Wdfy4, WD repeat- and FYVE domain-containing protein 4 in Mus musculus [E9Q2M9]

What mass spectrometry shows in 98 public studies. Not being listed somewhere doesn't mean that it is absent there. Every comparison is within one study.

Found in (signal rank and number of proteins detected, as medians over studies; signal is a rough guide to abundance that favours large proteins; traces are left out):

MutuDC cells	rank 100 of 6400 (1 study)
spleen B cells	rank 240 of 5900 (2 studies, 160 to 320)
B cells	rank 250 of 6000 (3 studies, 25 to 560)
activated B cells	rank 310 of 7800 (2 studies, 160 to 460)
alveolar macrophages	rank 360 of 4000 (1 study)
N9 microglia	rank 530 of 6300 (1 study)
dendritic cells	rank 160 of 560 (1 study)
pre-B cells	rank 470 of 3100 (1 study)
peritoneal exudate cells	rank 660 of 4700 (1 study)
AML cells	rank 990 of 5600 (1 study)
marginal zone B cells	rank 940 of 4900 (1 study)
splenic marginal zone B cells	rank 940 of 4900 (1 study)
preosteoclasts	rank 1100 of 5600 (1 study)
peritoneal mast cells	rank 1000 of 4700 (1 study)
spleen	rank 1200 of 6300 (10 studies, middle half 610 to 1300)
blood myeloid cells	rank 1200 of 6000 (1 study)
spinal cord macrophages	rank 1700 of 8400 (1 study)
dorsal root ganglion macrophages	rank 820 of 1900 (1 study)
lung neutrophils	rank 1200 of 4000 (2 studies, 1200 to 1300)
immortalized bone marrow-derived macrophages	rank 1400 of 5100 (3 studies, 1300 to 2700)
blood progenitor cells	rank 1800 of 8300 (1 study)
bone marrow-derived dendritic cells	rank 1200 of 3200 (1 study)
bone marrow	rank 1700 of 6200 (3 studies, 1400 to 2900)
lineage-negative bone marrow cells	rank 1300 of 4000 (1 study)
immortalized macrophages	rank 1500 of 4900 (1 study)
bone marrow inflammatory monocytes	rank 1800 of 6700 (1 study)
bone marrow monocytes	rank 1500 of 4100 (1 study)
splenic red pulp macrophages	rank 1900 of 6400 (1 study)
Hoxb8-derived macrophages	rank 1800 of 5100 (2 studies, 1400 to 2200)
bone marrow-derived macrophages	rank 2000 of 6200 (8 studies, middle half 830 to 2400)
bone marrow neutrophils	rank 1700 of 4100 (2 studies, 980 to 2500)
RAW264.7 cells	rank 2100 of 5700 (2 studies, 1400 to 2800)
thymus	rank 2500 of 8000 (1 study)
IMG microglial cells	rank 2500 of 7700 (2 studies, 2400 to 2700)
synovial fluid	rank 1300 of 2000 (1 study)
Ba/F3 cells	rank 2200 of 5300 (2 studies, 1400 to 3100)
Hoxb8-derived neutrophils	rank 2000 of 3900 (1 study)
preMegE bone marrow progenitors	rank 2100 of 4200 (1 study)
microglia	rank 2600 of 6700 (6 studies, 990 to 3800)
BMA3.1A7 cells	rank 2400 of 5500 (1 study)
BV-2 cells	rank 2600 of 6200 (3 studies, 1300 to 3600)
adipose tissue	rank 2700 of 6500 (1 study)
peritoneal macrophages	rank 2800 of 6800 (1 study)
hematopoietic progenitor cells	rank 2800 of 6600 (1 study)
lung	rank 3000 of 7000 (9 studies, middle half 2200 to 3800)
calvaria	rank 2500 of 4600 (1 study)
mast cells	rank 3200 of 6600 (1 study)
preCFU-E bone marrow progenitors	rank 2700 of 4400 (1 study)
lung tumor	rank 3000 of 5500 (1 study)
Hoxb8 progenitor cells	rank 2800 of 4800 (1 study)
muscle	rank 2400 of 3500 (1 study)
ileum	rank 3200 of 6100 (1 study)
J774A.1 cells	rank 3200 of 5900 (1 study)
liver	rank 3500 of 6800 (7 studies, 1700 to 5500)
gonadal white adipocytes	rank 3700 of 7600 (1 study)
CD8+ T cells	rank 3700 of 7700 (1 study)
lymph node T cells	rank 3700 of 7000 (1 study)
T cells	rank 3500 of 6100 (1 study)
forearm bone	rank 3700 of 6400 (1 study)
pelvis	rank 3600 of 6100 (1 study)
cultured microglia	rank 4000 of 7000 (1 study)
hippocampus	rank 4100 of 6700 (1 study)
femur	rank 3900 of 6200 (1 study)
visceral adipose tissue	rank 4900 of 8700 (1 study)
colon	rank 5200 of 8700 (2 studies, 3500 to 6900)
spinal cord	rank 4700 of 6900 (1 study)
subcutaneous adipose tissue	rank 5700 of 8700 (1 study)

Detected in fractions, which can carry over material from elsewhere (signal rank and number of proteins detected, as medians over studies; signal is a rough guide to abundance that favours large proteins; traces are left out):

bone marrow, cytoplasm	rank 1100 of 7300 (1 study)
bone marrow, membranes	rank 2100 of 8500 (1 study)

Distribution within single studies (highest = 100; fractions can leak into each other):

spleen 100, lung 2
spleen 100, bone marrow 38, lung 28, subcutaneous white adipose tissue 16, down to stomach 12

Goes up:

treated vs untreated [distal colon of mice]: 1.6× (n=8)
4 weeks high-fat diet then 4 weeks chow vs 8 weeks regular chow [epididymal visceral white adipose tissue of mice]: 2.2× (n=5)
medium from Atg7 knockout adipocytes vs medium from wild type adipocytes, both on high-fat diet [medium conditioned for 24 h by gonadal white adipose tissue adipocytes from high-fat-diet-fed mice]: 1.7× (n=4)
day 4 neutrophils vs day 0 progenitors, control cells [neutrophils differentiated from mouse Hoxb8 cells for 4 days vs mouse Hoxb8 cell-derived progenitors, before differentiation]: 1.8× (n=3)
CDAHFD vs regular chow [liver of mice]: 2.4× (n=6)
hepatocyte Tsc1 knockout with RagA GTP vs wild type [livers of adult female mice after 24 h fasting]: 1.3× (n=4)
hepatocyte-specific Atg7 knockout vs control [cytoplasmic fraction of livers from 3-month-old C57BL/6 mice]: 2.5×
HCC recurrence vs no recurrence [distant normal liver tissue of mice with hepatocellular carcinoma]: 5.7× (n=7)
treated vs untreated [proximal colon of mice]: 1.7× (n=8)
4 weeks vs 1 week of age [spleen of C57BL/6J mice]: 3× (n=10)

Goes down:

activated vs naive [primary B cells from mouse lymph nodes]: 2× (n=3)
TLR9 ligand added vs none, in wild-type B cells stimulated with anti-IgM and anti-CD40 [splenic CD23+ B cells from mice, purified and stimulated in vitro]: 1.4× (n=4)
anti-IgM + anti-CD40 + IL-4 (40 h) vs naive [B cells purified from lymph nodes of adult C57BL/6 mice]: 2.1× (n=3)
anti-IgM + IL-4 (40 h) vs naive [B cells purified from lymph nodes of adult C57BL/6 mice]: 1.9× (n=3)
LPS (6 h) vs untreated, in MARCKS knockout cells [immortalized mouse macrophages with CRISPR MARCKS knockout]: 1.5× (n=3)
LPS (24 h) vs untreated, in MARCKS knockout cells [immortalized mouse macrophages with CRISPR MARCKS knockout]: 1.6× (n=3)
high-fat diet-induced obesity vs chow-fed control [inguinal white adipose tissue of adult male C57BL/6J mice]: 2× (n=5)
zileuton vs vehicle gel, both with imiquimod [back skin of adult mice]: 1.7× (n=6)

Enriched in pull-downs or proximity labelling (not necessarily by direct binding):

HRP-coated E. coli phagosome labeling vs unlabeled E. coli control [phagosome lumen proximity-labeling pull-downs from immortalized mouse bone marrow-derived macrophages]: quantified only in HRP E. coli (n=3)
SSBP1 antibody vs PABPC1 antibody [antibody-guided proximity-labeling pull-downs from mouse RAW264.7 macrophage cells]: 3.2× (n=3)

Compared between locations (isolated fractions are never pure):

sorted mast cells vs total peritoneal exudate cells [Mus musculus]: 1.9× lower (n=6)
pDC vs cDC1 [Mus musculus]: 10× lower (n=4)
pDC vs cDC2 [Mus musculus]: 2.9× lower (n=4)
preCFU-E vs preMegE, both wild type [Mus musculus]: 1.7× lower (n=3)
thymus vs spleen [Mus musculus]: quantified only in spleen (n=3)

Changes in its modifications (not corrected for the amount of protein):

S24 phosphorylation (E9Q2M9): JAK2 V617F vs wild-type JAK2, both untreated [mouse Ba/F3 pro-B cells expressing JAK2]: 4× higher (n=4)
S3122 phosphorylation (E9Q2M9): quizartinib (24 h) vs untreated [mouse Ba/F3 cells expressing FLT3-ITD with the insertion in the juxtamembrane domain]: 3.2× lower (n=4)